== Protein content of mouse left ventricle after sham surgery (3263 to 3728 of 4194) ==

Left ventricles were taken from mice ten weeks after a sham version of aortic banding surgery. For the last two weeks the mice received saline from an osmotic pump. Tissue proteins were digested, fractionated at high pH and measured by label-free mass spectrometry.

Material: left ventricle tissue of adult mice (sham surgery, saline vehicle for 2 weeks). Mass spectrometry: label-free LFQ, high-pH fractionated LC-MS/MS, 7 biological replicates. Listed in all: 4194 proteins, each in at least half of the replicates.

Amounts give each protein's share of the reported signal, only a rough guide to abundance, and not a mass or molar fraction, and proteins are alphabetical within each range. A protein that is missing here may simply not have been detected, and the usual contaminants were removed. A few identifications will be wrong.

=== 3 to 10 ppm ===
gene,accession,description
Adgrf5,G5E8Q8,Adhesion G protein-coupled receptor F5
Adipoq,Q60994,Adiponectin
Aga,Q64191,N(4)-(beta-N-acetylglucosaminyl)-L-asparaginase
Agt,P11859,Angiotensinogen
Ahsa2,Q8N9S3,Activator of 90 kDa heat shock protein ATPase homolog 2
Arfgap3,Q9D8S3,ADP-ribosylation factor GTPase-activating protein 3
Arhgef10l,A2AWP8,Rho guanine nucleotide exchange factor 10-like protein
Asl,Q91YI0,Argininosuccinate lyase
Atg3,Q9CPX6,Ubiquitin-like-conjugating enzyme ATG3
Atl3,Q91YH5,Atlastin-3
Atp1b2,P14231,Sodium/potassium-transporting ATPase subunit beta-2
Ca8,P28651,Carbonic anhydrase-related protein
Cacna1c,Q01815,Voltage-dependent L-type calcium channel subunit alpha-1C
Calcoco1,Q8CGU1,Calcium-binding and coiled-coil domain-containing protein 1
Ccdc12,Q8R344,Coiled-coil domain-containing protein 12
Cdc34,Q8CFI2,Ubiquitin-conjugating enzyme E2 R1
Chm,Q9QXG2,Rab proteins geranylgeranyltransferase component A 1
Cnp,P16330,"2',3'-cyclic-nucleotide 3'-phosphodiesterase"
COA4,Q8BT51,"Cytochrome c oxidase assembly factor 4 homolog, mitochondrial"
Col18a1,P39061,Collagen alpha-1(XVIII) chain
Cpb2,Q9JHH6,Carboxypeptidase B2
Cpn1,Q9JJN5,Carboxypeptidase N catalytic chain
Cpsf7,Q8BTV2,Cleavage and polyadenylation specificity factor subunit 7
Csk,P41241,Tyrosine-protein kinase CSK
Csnk2a2,O54833,Casein kinase II subunit alpha'
Ctsc,P97821,Dipeptidyl peptidase 1
Ctsf,Q9R013,Cathepsin F
Cwc15,Q9JHS9,Spliceosome-associated protein CWC15 homolog
Dnajb1,Q9QYJ3,DnaJ homolog subfamily B member 1
Dnajb5,O89114,DnaJ homolog subfamily B member 5
Dnajc5,P60904,DnaJ homolog subfamily C member 5
Dnm3,Q8BZ98,Dynamin-3
Dok7,Q18PE0,Protein Dok-7
Dtd2,Q8BHA3,D-aminoacyl-tRNA deacylase 2
Efl1,Q8C0D5,Elongation factor-like GTPase 1
Efnb1,P52795,Ephrin-B1
Ehbp1,Q69ZW3,EH domain-binding protein 1
Endod1,Q8C522,Endonuclease domain-containing 1 protein
Exosc10,P56960,Exosome complex component 10
F11r,O88792,Junctional adhesion molecule A
Faf2,Q3TDN2,FAS-associated factor 2
Fam185a,Q7TPD2,Protein FAM185A
Fgfr1op2,Q9CRA9,FGFR1 oncogene partner 2 homolog
Gnpda2,Q9CRC9,Glucosamine-6-phosphate deaminase 2
Hist1h2ap/Hist1h2ao/Hist1h2an/…,C0HKE9,Histone H2A type 1-P
Hmgcs1,Q8JZK9,"Hydroxymethylglutaryl-CoA synthase, cytoplasmic"
Hmgn1,P18608,Non-histone chromosomal protein HMG-14
Ifi204,P0DOV2,Interferon-activable protein 204
Impact,O55091,Protein IMPACT
Irf3,P70671,Interferon regulatory factor 3
Lancl1,O89112,Glutathione S-transferase LANCL1
Lancl2,Q9JJK2,LanC-like protein 2
Lonp2,Q9DBN5,"Lon protease homolog 2, peroxisomal"
Lxn,P70202,Latexin
Magoh/Magohb,P61327,Protein mago nashi homolog
Mbl2,P41317,Mannose-binding protein C
Mfap4,Q9D1H9,Microfibril-associated glycoprotein 4
Mgst1,Q91VS7,Microsomal glutathione S-transferase 1
Mogs,Q80UM7,Mannosyl-oligosaccharide glucosidase
Mttp,O08601,Microsomal triglyceride transfer protein large subunit
Ndufa4l2,Q4FZG9,NADH dehydrogenase [ubiquinone] 1 alpha subcomplex subunit 4-like 2
Npc2,Q9Z0J0,NPC intracellular cholesterol transporter 2
Nsun4,Q9CZ57,5-cytosine rRNA methyltransferase NSUN4
Nucb2,P81117,Nucleobindin-2
Nudt19,P11930,Acyl-coenzyme A diphosphatase NUDT19
Numb,Q9QZS3,Protein numb homolog
Nup133,Q8R0G9,Nuclear pore complex protein Nup133
Nup155,Q99P88,Nuclear pore complex protein Nup155
Nup35,Q8R4R6,Nucleoporin NUP35
Odr4,Q4PJX1,Protein odr-4 homolog
P01646,P01646,Ig kappa chain V-V region HP 123E6
P4ha2,Q60716,Prolyl 4-hydroxylase subunit alpha-2
Parp9,Q8CAS9,Protein mono-ADP-ribosyltransferase PARP9
Plcb3,P51432,"1-phosphatidylinositol 4,5-bisphosphate phosphodiesterase beta-3"
Plcg2,Q8CIH5,"1-phosphatidylinositol 4,5-bisphosphate phosphodiesterase gamma-2"
Plekhm2,Q80TQ5,Pleckstrin homology domain-containing family M member 2
Poglut1,Q8BYB9,Protein O-glucosyltransferase 1
Ppp6r2,Q8R3Q2,Serine/threonine-protein phosphatase 6 regulatory subunit 2
Psmb10,O35955,Proteasome subunit beta type-10
Psmd10,Q9Z2X2,26S proteasome non-ATPase regulatory subunit 10
Ptbp2,Q91Z31,Polypyrimidine tract-binding protein 2
Q0VG49,Q0VG49,Uncharacterized protein C15orf61 homolog
Rab24,P35290,Ras-related protein Rab-24
Rap1gap2,Q5SVL6,Rap1 GTPase-activating protein 2
Rbm8a,Q9CWZ3,RNA-binding protein 8A
Rcn3,Q8BH97,Reticulocalbin-3
Rmdn3,Q3UJU9,Regulator of microtubule dynamics protein 3
Rnf214,Q8BFU3,RING finger protein 214
Rpa1,Q8VEE4,Replication protein A 70 kDa DNA-binding subunit
Rsl1d1,Q8BVY0,Ribosomal L1 domain-containing protein 1
Rwdd1,Q9CQK7,RWD domain-containing protein 1
Rxrg/Rxra,P28705,Retinoic acid receptor RXR-gamma
Sbf1,Q6ZPE2,Myotubularin-related protein 5
Sec23b,Q9D662,Protein transport protein Sec23B
Slc25a24,Q8BMD8,Mitochondrial adenyl nucleotide antiporter SLC25A24
Smarce1,O54941,SWI/SNF-related matrix-associated actin-dependent regulator of chromatin subfamily E member 1
Snrnp40,Q6PE01,U5 small nuclear ribonucleoprotein 40 kDa protein
Srgap2,Q91Z67,SLIT-ROBO Rho GTPase-activating protein 2
Tep1,P97499,Telomerase protein component 1
Tial1,P70318,Nucleolysin TIAR
Tmem256,Q5F285,Transmembrane protein 256
Tom1l1,Q923U0,TOM1-like protein 1
Trappc11,B2RXC1,Trafficking protein particle complex subunit 11
Trmt5,Q9D0C4,tRNA (guanine(37)-N(1))-methyltransferase
Txndc9,Q9CQ79,Thioredoxin domain-containing protein 9
Ube2b,P63147,Ubiquitin-conjugating enzyme E2 B
Ubxn7,Q6P5G6,UBX domain-containing protein 7
Uprt,B1AVZ0,Uracil phosphoribosyltransferase homolog
Vac14,Q80WQ2,Protein VAC14 homolog
Vamp2,P63044,Vesicle-associated membrane protein 2
Vamp8,O70404,Vesicle-associated membrane protein 8
Vcpip1,Q8CDG3,Deubiquitinating protein VCPIP1
Vps16,Q920Q4,Vacuolar protein sorting-associated protein 16 homolog
Vps18,Q8R307,Vacuolar protein sorting-associated protein 18 homolog
Vps37b,Q8R0J7,Vacuolar protein sorting-associated protein 37B
Wdr26,Q8C6G8,WD repeat-containing protein 26
Wdr48,Q8BH57,WD repeat-containing protein 48
Wdr5,P61965,WD repeat-containing protein 5
Ythdf2,Q91YT7,YTH domain-containing family protein 2
Zc3hav1,Q3UPF5,Zinc finger CCCH-type antiviral protein 1

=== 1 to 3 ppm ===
gene,accession,protein name
Abhd18,Q8C1A9,Protein ABHD18
Acox3,Q9EPL9,Peroxisomal acyl-coenzyme A oxidase 3
Acsl4,Q9QUJ7,Long-chain-fatty-acid--CoA ligase 4
Adam17,Q9Z0F8,Disintegrin and metalloproteinase domain-containing protein 17
Adissp,Q9D1K7,Adipose-secreted signaling protein
Afap1l1,Q8BZI0,Actin filament-associated protein 1-like 1
Agfg2,Q80WC7,Arf-GAP domain and FG repeat-containing protein 2
Ago3,Q8CJF9,Protein argonaute-3
Agpat2,Q8K3K7,1-acyl-sn-glycerol-3-phosphate acyltransferase beta
Akap13,E9Q394,A-kinase anchor protein 13
Akap7,Q7TN79,A-kinase anchor protein 7 isoform gamma
Aldh18a1,Q9Z110,Delta-1-pyrroline-5-carboxylate synthase
Aldh1a2,Q62148,Retinal dehydrogenase 2
Aldh1l1,Q8R0Y6,Cytosolic 10-formyltetrahydrofolate dehydrogenase
Ankle2,Q6P1H6,Ankyrin repeat and LEM domain-containing protein 2
Ankrd28,Q505D1,Serine/threonine-protein phosphatase 6 regulatory ankyrin repeat subunit A
Ankrd40,Q5SUE8,Ankyrin repeat domain-containing protein 40
Ankzf1,Q80UU1,tRNA endonuclease ANKZF1
Antxr2,Q6DFX2,Anthrax toxin receptor 2
Apoc2,Q05020,Apolipoprotein C-II
Apoc4,Q61268,Apolipoprotein C-IV
Apod,P51910,Apolipoprotein D
Arf4,P61750,ADP-ribosylation factor 4
Arf6,P62331,ADP-ribosylation factor 6
Arglu1,Q3UL36,Arginine and glutamate-rich protein 1
Arhgap10,Q6Y5D8,Rho GTPase-activating protein 10
Arhgap35,Q91YM2,Rho GTPase-activating protein 35
Atg5,Q99J83,Autophagy protein 5
Atp13a1,Q9EPE9,Endoplasmic reticulum transmembrane helix translocase
Atp2a3,Q64518,Sarcoplasmic/endoplasmic reticulum calcium ATPase 3
Aup1,P70295,Lipid droplet-regulating VLDL assembly factor AUP1
Aurkaip1,Q9DCJ7,Small ribosomal subunit protein mS38
Aven,Q9D9K3,Cell death regulator Aven
Babam2,Q8K3W0,BRISC and BRCA1-A complex member 2
Bccip,Q9CWI3,BRCA2 and CDKN1A-interacting protein
Bloc1s4,Q8VED2,Biogenesis of lysosome-related organelles complex 1 subunit 4
Bri3bp,Q8BXV2,BRI3-binding protein
Btnl9,Q8BJE2,Butyrophilin-like protein 9
C1qb,P14106,Complement C1q subcomponent subunit B
C1qc,Q02105,Complement C1q subcomponent subunit C
Ca4,Q64444,Carbonic anhydrase 4
Camk2b,P28652,Calcium/calmodulin-dependent protein kinase type II subunit beta
Ccdc9b,A3KGF9,Coiled-coil domain-containing protein 9B
Ccpg1,Q640L3,Cell cycle progression protein 1
Cd9,P40240,CD9 antigen
Cdc23,Q8BGZ4,Cell division cycle protein 23 homolog
Cdkn2aip,Q8BI72,CDKN2A-interacting protein
Cdkn2c,Q60772,Cyclin-dependent kinase 4 inhibitor C
Cds2,Q99L43,Phosphatidate cytidylyltransferase 2
Ceacam1,P31809,Cell adhesion molecule CEACAM1
Cirbp,P60824,Cold-inducible RNA-binding protein
Clec3b,P43025,Tetranectin
Cmtr1,Q9DBC3,Cap-specific mRNA (nucleoside-2'-O-)-methyltransferase 1
Cnpy4,Q8BQ47,Protein canopy homolog 4
Cnrip1,Q5M8N0,CB1 cannabinoid receptor-interacting protein 1
Cog2,Q921L5,Conserved oligomeric Golgi complex subunit 2
Cog3,Q8CI04,Conserved oligomeric Golgi complex subunit 3
Col14a1,Q80X19,Collagen alpha-1(XIV) chain
Commd1,Q8K4M5,COMM domain-containing protein 1
Commd10,Q8JZY2,COMM domain-containing protein 10
Commd4,Q9CQ02,COMM domain-containing protein 4
Commd5,Q8R395,COMM domain-containing protein 5
Corin,Q9Z319,Atrial natriuretic peptide-converting enzyme
Crbn,Q8C7D2,Protein cereblon
Creb1,Q01147,Cyclic AMP-responsive element-binding protein 1
Creld2,Q9CYA0,Protein disulfide isomerase Creld2
Crot,Q9DC50,Peroxisomal carnitine O-octanoyltransferase
Cryzl1,Q921W4,Quinone oxidoreductase-like protein 1
Csdc2,Q91YQ3,Cold shock domain-containing protein C2
Ctbp2,P56546,C-terminal-binding protein 2
Ctcf,Q61164,Transcriptional repressor CTCF
Cxadr,P97792,Coxsackievirus and adenovirus receptor homolog
Cyld,Q80TQ2,Ubiquitin carboxyl-terminal hydrolase CYLD
Cyp4b1,Q64462,Cytochrome P450 4B1
Dbn1,Q9QXS6,Drebrin
Ddo,Q922Z0,D-aspartate oxidase
Ddrgk1,Q80WW9,DDRGK domain-containing protein 1
Dgkz,Q80UP3,Diacylglycerol kinase zeta
Diaph2,O70566,Protein diaphanous homolog 2
Dis3,Q9CSH3,Exosome complex exonuclease RRP44
Dnaaf10,Q8BGF3,Dynein axonemal assembly factor 10
Dnajb6,O54946,DnaJ homolog subfamily B member 6
Dnajc2,P54103,DnaJ homolog subfamily C member 2
Dock1,Q8BUR4,Dedicator of cytokinesis protein 1
Dpysl4,O35098,Dihydropyrimidinase-related protein 4
Dtx3l,Q3UIR3,E3 ubiquitin-protein ligase DTX3L
Dus3l,Q91XI1,tRNA-dihydrouridine(47) synthase [NAD(P)(+)]-like
Dyrk1a,Q61214,Dual specificity tyrosine-phosphorylation-regulated kinase 1A
Eif2d,Q61211,Eukaryotic translation initiation factor 2D
Eif6,O55135,Eukaryotic translation initiation factor 6
Eipr1,Q8K0G5,EARP and GARP complex-interacting protein 1
Entpd2,O55026,Ectonucleoside triphosphate diphosphohydrolase 2
Epb42,P49222,Protein 4.2
Erbin,Q80TH2,Erbin
Exoc2,Q9D4H1,Exocyst complex component 2
Exoc3,Q6KAR6,Exocyst complex component 3
Fam114a1,Q9D281,Protein Noxp20
Fam20b,Q8VCS3,Glycosaminoglycan xylosylkinase
Fam3c,Q91VU0,Protein FAM3C
Farp1,F8VPU2,"FERM, ARHGEF and pleckstrin domain-containing protein 1"
Fastkd2,Q922E6,"FAST kinase domain-containing protein 2, mitochondrial"
Fdps,Q920E5,Farnesyl pyrophosphate synthase
Fen1,P39749,Flap endonuclease 1
Fer,P70451,Tyrosine-protein kinase Fer
Fkbp10,Q61576,Peptidyl-prolyl cis-trans isomerase FKBP10
Flii,Q9JJ28,Protein flightless-1 homolog
Frmd8,Q3UFK8,FERM domain-containing protein 8
Fsd1l,Q8BYN5,FSD1-like protein
Galnt2,Q6PB93,Polypeptide N-acetylgalactosaminyltransferase 2
Gatad2b,Q8VHR5,Transcriptional repressor p66-beta
Gfod1,Q3UHD2,Glucose-fructose oxidoreductase domain-containing protein 1
Gga3,Q8BMI3,ADP-ribosylation factor-binding protein GGA3
Ggps1,Q9WTN0,Geranylgeranyl pyrophosphate synthase
Ggt5,Q9Z2A9,Glutathione hydrolase 5 proenzyme
Gigyf2,Q6Y7W8,GRB10-interacting GYF protein 2
Gimap8,Q75N62,GTPase IMAP family member 8
Glyr1,Q922P9,Cytokine-like nuclear factor N-PAC
Gm2a,Q60648,Ganglioside GM2 activator
Gmppa,Q922H4,Mannose-1-phosphate guanylyltransferase regulatory subunit alpha
Gna12,P27600,Guanine nucleotide-binding protein subunit alpha-12
Gpx8,Q9D7B7,Probable glutathione peroxidase 8
Gsta1/Gsta2,P13745,Glutathione S-transferase A1
Gstt2,Q61133,Glutathione S-transferase theta-2
Gtf2f2,Q8R0A0,General transcription factor IIF subunit 2
H2az2/H2az1,Q3THW5,Histone H2A.V
Habp4,Q9JKS5,Intracellular hyaluronan-binding protein 4
Hacl1,Q9QXE0,2-hydroxyacyl-CoA lyase 1
Hdac10,Q6P3E7,Polyamine deacetylase HDAC10
Hdgfl2,Q3UMU9,Hepatoma-derived growth factor-related protein 2
Hexa,P29416,Beta-hexosaminidase subunit alpha
Hexim1,Q8R409,Protein HEXIM1
Hspa13,Q8BM72,Heat shock 70 kDa protein 13
Hspa14,Q99M31,Heat shock 70 kDa protein 14
Il16,O54824,Pro-interleukin-16
Inpp4a,Q9EPW0,Inositol polyphosphate-4-phosphatase type I A
Itga2b,Q9QUM0,Integrin alpha-IIb
Itm2b,O89051,Integral membrane protein 2B
Itsn2,Q9Z0R6,Intersectin-2
Kalrn,A2CG49,Kalirin
Khk,P97328,Ketohexokinase
Kif16b,B1AVY7,Kinesin-like protein KIF16B
Kif2a,P28740,Kinesin-like protein KIF2A
Kpna2,P52293,Importin subunit alpha-1
Kpna6,O35345,Importin subunit alpha-7
Lage3,Q9CR70,EKC/KEOPS complex subunit Lage3
Larp7,Q05CL8,La-related protein 7
Lgals9,O08573,Galectin-9
Lima1,Q9ERG0,LIM domain and actin-binding protein 1
Lsp1,P19973,Lymphocyte-specific protein 1
Luzp1,Q8R4U7,Leucine zipper protein 1
Man2c1,Q91W89,Alpha-mannosidase 2C1
Manba,Q8K2I4,Beta-mannosidase
Maoa,Q64133,Amine oxidase [flavin-containing] A
Map2k6,P70236,Dual specificity mitogen-activated protein kinase kinase 6
Map7,O88735,Ensconsin
Mapkapk3,Q3UMW7,MAP kinase-activated protein kinase 3
Mef2d,Q63943,Myocyte-specific enhancer factor 2D
Mif4gd,Q3UBZ5,MIF4G domain-containing protein
Mindy1,Q76LS9,Ubiquitin carboxyl-terminal hydrolase MINDY-1
Mindy2,Q6PDI6,Ubiquitin carboxyl-terminal hydrolase MINDY-2
Minpp1,Q9Z2L6,Multiple inositol polyphosphate phosphatase 1
Mob2,Q8VI63,MOB kinase activator 2
Mon2,Q80TL7,Protein MON2 homolog
Mrm1,Q99J25,"rRNA methyltransferase 1, mitochondrial"
Mtfr1,Q99MB2,Mitochondrial fission regulator 1
Mtpap,Q9D0D3,"Poly(A) RNA polymerase, mitochondrial"
Mtrfr,Q80VP5,Mitochondrial translation release factor in rescue
Mup3,P04939,Major urinary protein 3
Myd88,P22366,Myeloid differentiation primary response protein MyD88
Ncstn,P57716,Nicastrin
Ndrg4,Q8BTG7,Protein NDRG4
Nectin2,P32507,Nectin-2
Nemf,Q8CCP0,Ribosome quality control complex subunit NEMF
Ngp,O08692,Neutrophilic granule protein
Nop56,Q9D6Z1,Nucleolar protein 56
Nras,P08556,GTPase NRas
Nrdc,Q8BHG1,Nardilysin
Nrip2,Q9JHR9,Nuclear receptor-interacting protein 2
Nt5m,Q8VCE6,"5'(3')-deoxyribonucleotidase, mitochondrial"
Ntpcr,Q9CQA9,Cancer-related nucleoside-triphosphatase homolog
Nubp1,Q9R060,Cytosolic Fe-S cluster assembly factor NUBP1
Nudt14,Q9D142,Uridine diphosphate glucose pyrophosphatase NUDT14
Nup58,Q8R332,Nucleoporin p58/p45
Nup62,Q63850,Nuclear pore glycoprotein p62
Osbp2,Q5QNQ6,Oxysterol-binding protein 2
Osbpl11,Q8CI95,Oxysterol-binding protein-related protein 11
Osgep,Q8BWU5,tRNA N6-adenosine threonylcarbamoyltransferase
Otulin,Q3UCV8,Ubiquitin thioesterase otulin
P01679,P01679,Ig kappa chain V-VI region J539
Pafah1b3,Q61205,Platelet-activating factor acetylhydrolase IB subunit alpha1
Pald1,P70261,Paladin
Parp12,Q8BZ20,Protein mono-ADP-ribosyltransferase PARP12
Parp3,Q3ULW8,Protein mono-ADP-ribosyltransferase PARP3
Pcmtd1,P59913,Protein-L-isoaspartate O-methyltransferase domain-containing protein 1
Pde6d,O55057,"Retinal rod rhodopsin-sensitive cGMP 3',5'-cyclic phosphodiesterase subunit delta"
Pdgfra,P26618,Platelet-derived growth factor receptor alpha
Pdlim7,Q3TJD7,PDZ and LIM domain protein 7
Pdpk1,Q9Z2A0,3-phosphoinositide-dependent protein kinase 1
Pdzd8,B9EJ80,PDZ domain-containing protein 8
Phgdh,Q61753,D-3-phosphoglycerate dehydrogenase
Pi4k2a,Q2TBE6,Phosphatidylinositol 4-kinase type 2-alpha
Pik3r4,Q8VD65,Phosphoinositide 3-kinase regulatory subunit 4
Pip4k2a,O70172,Phosphatidylinositol 5-phosphate 4-kinase type-2 alpha
Pithd1,Q8BWR2,PITH domain-containing protein 1
Pkn2,Q8BWW9,Serine/threonine-protein kinase N2
Plekho2,Q8K124,Pleckstrin homology domain-containing family O member 2
Plod3,Q9R0E1,Multifunctional procollagen lysine hydroxylase and glycosyltransferase LH3
Plxnd1,Q3UH93,Plexin-D1
Pml,Q60953,Protein PML
Pnkp,Q9JLV6,Bifunctional polynucleotide phosphatase/kinase
Pofut2,Q8VHI3,GDP-fucose protein O-fucosyltransferase 2
Poglut3,G5E897,Protein O-glucosyltransferase 3
Polr2a,P08775,DNA-directed RNA polymerase II subunit RPB1
Polr2h,Q923G2,"DNA-directed RNA polymerases I, II, and III subunit RPABC3"
Ppcdc,Q8BZB2,Phosphopantothenoylcysteine decarboxylase
Ppfibp2,O35711,Liprin-beta-2
Ppie,Q9QZH3,Peptidyl-prolyl cis-trans isomerase E
Ppm1k,Q8BXN7,Protein phosphatase Mn(2+)-dependent 1K
Ppp1r14a,Q91VC7,Protein phosphatase 1 regulatory subunit 14A
Ppp1r21,Q3TDD9,Protein phosphatase 1 regulatory subunit 21
Ppp2r2d,Q925E7,Serine/threonine-protein phosphatase 2A 55 kDa regulatory subunit B delta isoform
Prkcd,P28867,Protein kinase C delta type
Prkce,P16054,Protein kinase C epsilon type
Prmt9,Q3U3W5,Protein arginine N-methyltransferase 9
Proc,P33587,Vitamin K-dependent protein C
Prorp,Q8JZY4,Mitochondrial ribonuclease P catalytic subunit
Prpf3,Q922U1,U4/U6 small nuclear ribonucleoprotein Prp3
Prpf4,Q9DAW6,U4/U6 small nuclear ribonucleoprotein Prp4
Prpf40a,Q9R1C7,Pre-mRNA-processing factor 40 homolog A
Psip1,Q99JF8,PC4 and SFRS1-interacting protein
Ptcd1,Q8C2E4,"Pentatricopeptide repeat-containing protein 1, mitochondrial"
Ptpn12,P35831,Tyrosine-protein phosphatase non-receptor type 12
Ptpra,P18052,Receptor-type tyrosine-protein phosphatase alpha
Pygl,Q9ET01,"Glycogen phosphorylase, liver form"
Pym1,Q8CHP5,Partner of Y14 and mago
Q9D7E4,Q9D7E4,UPF0449 protein C19orf25 homolog
Rab22a,P35285,Ras-related protein Rab-22A
Rab9a,Q9R0M6,Ras-related protein Rab-9A
Rabac1,Q9Z0S9,Prenylated Rab acceptor protein 1
Rabgap1l,A6H6A9,Rab GTPase-activating protein 1-like
Rabgef1,Q9JM13,Rab5 GDP/GTP exchange factor
Rabggtb,P53612,Geranylgeranyl transferase type-2 subunit beta
Rabl6,Q5U3K5,Rab-like protein 6
Rae1,Q8C570,mRNA export factor
Raf1,Q99N57,RAF proto-oncogene serine/threonine-protein kinase
Ranbp10,Q6VN19,Ran-binding protein 10
Rb1cc1,Q9ESK9,RB1-inducible coiled-coil protein 1
Rbms2,Q8VC70,"RNA-binding motif, single-stranded-interacting protein 2"
Rbp4,Q00724,Retinol-binding protein 4
Rbpms2,Q8VC52,RNA-binding protein with multiple splicing 2
Rcc1l,Q9CYF5,RCC1-like G exchanging factor-like protein
Rel,P15307,Proto-oncogene c-Rel
Reps1,O54916,RalBP1-associated Eps domain-containing protein 1
Retn,Q99P87,Resistin
Rgs10,Q9CQE5,Regulator of G-protein signaling 10
Rin3,P59729,Ras and Rab interactor 3
Rmnd1,Q8CI78,Required for meiotic nuclear division protein 1 homolog
Rnf2,Q9CQJ4,E3 ubiquitin-protein ligase RING2
Rnmt,Q9D0L8,mRNA cap guanine-N(7) methyltransferase
Rpusd4,Q9CWX4,"Pseudouridylate synthase RPUSD4, mitochondrial"
Rragc,Q99K70,Ras-related GTP-binding protein C
Scfd2,Q8BTY8,Sec1 family domain-containing protein 2
Scpep1,Q920A5,Retinoid-inducible serine carboxypeptidase
Scrn1,Q9CZC8,Secernin-1
Scyl1,Q9EQC5,N-terminal kinase-like protein
Sec24a,Q3U2P1,Protein transport protein Sec24A
Sec63,Q8VHE0,Translocation protein SEC63 homolog
Seh1l,Q8R2U0,Nucleoporin SEH1
Sel1l,Q9Z2G6,Protein sel-1 homolog 1
Sema4b,Q62179,Semaphorin-4B
Septin6,Q9R1T4,Septin-6
Sf3a2,Q62203,Splicing factor 3A subunit 2
Sh2d4a,Q9D7V1,SH2 domain-containing protein 4A
Sil1,Q9EPK6,Nucleotide exchange factor SIL1
Skic8,Q9ERF3,Superkiller complex protein 8
Skt,A2AQ25,Sickle tail protein
Slc12a2,P55012,Solute carrier family 12 member 2
Slc25a40,Q8BGP6,Mitochondrial glutathione transporter SLC25A40
Slc25a51,Q5HZI9,Mitochondrial nicotinamide adenine dinucleotide transporter SLC25A51
Smchd1,Q6P5D8,Structural maintenance of chromosomes flexible hinge domain-containing protein 1
Smco1,Q8CEZ1,Single-pass membrane and coiled-coil domain-containing protein 1
Snx4,Q91YJ2,Sorting nexin-4
Sp100,O35892,Nuclear autoantigen Sp-100
Sparcl1,P70663,SPARC-like protein 1
Srm,Q64674,Spermidine synthase
Srpk2,O54781,SRSF protein kinase 2
Srr,Q9QZX7,Serine racemase
Srsf10,Q9R0U0,Serine/arginine-rich splicing factor 10
Ssu72,Q9CY97,RNA polymerase II subunit A C-terminal domain phosphatase SSU72
Stam2,O88811,Signal transducing adapter molecule 2
Stambp,Q9CQ26,STAM-binding protein
Stbd1,Q8C7E7,Starch-binding domain-containing protein 1
Steap3,Q8CI59,Metalloreductase STEAP3
Stx16,Q8BVI5,Syntaxin-16
Stx5,Q8K1E0,Syntaxin-5
Synpo2,Q91YE8,Synaptopodin-2
Tab1,Q8CF89,TGF-beta-activated kinase 1 and MAP3K7-binding protein 1
Tacc1,Q6Y685,Transforming acidic coiled-coil-containing protein 1
Tapbp,Q9R233,Tapasin
Tax1bp1,Q3UKC1,Tax1-binding protein 1 homolog
Tbcel,Q8C5W3,Tubulin-specific chaperone cofactor E-like protein
Tcea3,P23881,Transcription elongation factor A protein 3
Tecrl,Q8BFZ1,"Trans-2,3-enoyl-CoA reductase-like"
Tfb1m,Q8JZM0,"Dimethyladenosine transferase 1, mitochondrial"
Tfb2m,Q3TL26,"Dimethyladenosine transferase 2, mitochondrial"
Tmcc3,Q8R310,Transmembrane and coiled-coil domain protein 3
Tmem141,A2AJB2,Transmembrane protein 141
Tmem205,Q91XE8,Transmembrane protein 205
Tmf1,B9EKI3,TATA element modulatory factor
Tnik,P83510,Traf2 and NCK-interacting protein kinase
Tnrc6b,Q8BKI2,Trinucleotide repeat-containing gene 6B protein
Top1,Q04750,DNA topoisomerase 1
Tpmt,O55060,Thiopurine S-methyltransferase
Trappc10,Q3TLI0,Trafficking protein particle complex subunit 10
Trappc13,Q3TIR1,Trafficking protein particle complex subunit 13
Trappc2l,Q9JME7,Trafficking protein particle complex subunit 2-like protein
Trim32,Q8CH72,E3 ubiquitin-protein ligase TRIM32
Trio,Q0KL02,Triple functional domain protein
Trip6,Q9Z1Y4,Thyroid receptor-interacting protein 6
Tsc22d3,Q9Z2S7,TSC22 domain family protein 3
U2surp,Q6NV83,U2 snRNP-associated SURP motif-containing protein
Ube2r2,Q6ZWZ2,Ubiquitin-conjugating enzyme E2 R2
Ublcp1,Q8BGR9,Ubiquitin-like domain-containing CTD phosphatase 1
Ubr2,Q6WKZ8,E3 ubiquitin-protein ligase UBR2
Uckl1,Q91YL3,Uridine-cytidine kinase-like 1
Ulk3,Q3U3Q1,Serine/threonine-protein kinase ULK3
Upp1,P52624,Uridine phosphorylase 1
Uqcc6,Q8BTC1,Ubiquinol-cytochrome c reductase complex assembly factor 6
Ushbp1,Q8R370,Harmonin-binding protein USHBP1
Vcan,Q62059,Versican core protein
Vps33b,P59016,Vacuolar protein sorting-associated protein 33B
Vps41,Q5KU39,Vacuolar protein sorting-associated protein 41 homolog
Wbp11,Q923D5,WW domain-binding protein 11
Wdr82,Q8BFQ4,WD repeat-containing protein 82
Wipf3,P0C7L0,WAS/WASL-interacting protein family member 3
Wnk2,Q3UH66,Serine/threonine-protein kinase WNK2
Xrn2,Q9DBR1,5'-3' exoribonuclease 2
Ybx2,Q9Z2C8,Y-box-binding protein 2
Yrdc,Q3U5F4,Threonylcarbamoyl-AMP synthase
Zfand6,Q9DCH6,AN1-type zinc finger protein 6
Zfpl1,Q9DB43,Zinc finger protein-like 1
Zfyve19,Q9DAZ9,Abscission/NoCut checkpoint regulator
Znf207,Q9JMD0,BUB3-interacting and GLEBS motif-containing protein ZNF207
Znfx1,Q8R151,NFX1-type zinc finger-containing protein 1
Zng1,Q8VEH6,Zinc-regulated GTPase metalloprotein activator 1
Zranb2,Q9R020,Zinc finger Ran-binding domain-containing protein 2